## GPS1, COP9 signalosome complex subunit 1 in Macaca mulatta [A0A1D5QKK3]

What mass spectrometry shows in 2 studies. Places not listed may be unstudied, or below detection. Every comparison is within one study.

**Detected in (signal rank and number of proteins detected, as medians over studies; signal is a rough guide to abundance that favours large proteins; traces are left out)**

- pituitary gland  no. 1000 of 7200 (1 study)
- superior temporal gyrus  no. 1400 of 6000 (1 study)
- hippocampus  no. 1500 of 5800 (1 study)
- frontal pole  no. 1600 of 6000 (1 study)
- primary visual cortex  no. 720 of 1200 (1 study)
- supramarginal gyrus  no. 1600 of 6200 (1 study)
- entorhinal cortex  no. 780 of 1300 (1 study)
- pancreas  no. 1700 of 5300 (1 study)
- spleen  no. 2000 of 6400 (1 study)
- cecum  no. 2000 of 6500 (1 study)
- aortic arch  no. 1800 of 4800 (1 study)
- adrenal gland  no. 2200 of 7100 (1 study)
- lung  no. 2100 of 6200 (1 study)
- fallopian tube  no. 2100 of 6400 (1 study)
- uterus  no. 1900 of 4800 (1 study)
- thymus  no. 2400 of 6800 (1 study)
- skeletal muscle  no. 1300 of 2000 (1 study)
- carotid artery  no. 2000 of 4500 (1 study)
- skin of back  no. 2200 of 5300 (1 study)
- stomach  no. 2500 of 6600 (1 study)
- ileocecum  no. 2400 of 5300 (1 study)
- heart  no. 1900 of 3300 (1 study)
- femoral artery  no. 2000 of 3500 (1 study)
- femoral vein  no. 2000 of 3300 (1 study)
- thyroid gland  no. 2500 of 5000 (1 study)
- duodenum  no. 2700 of 5900 (1 study)
- facial skin  no. 2300 of 3400 (1 study)
- liver  no. 2800 of 4900 (1 study)
- ovary  no. 2700 of 4400 (1 study)
- kidney  no. 3600 of 5900 (1 study)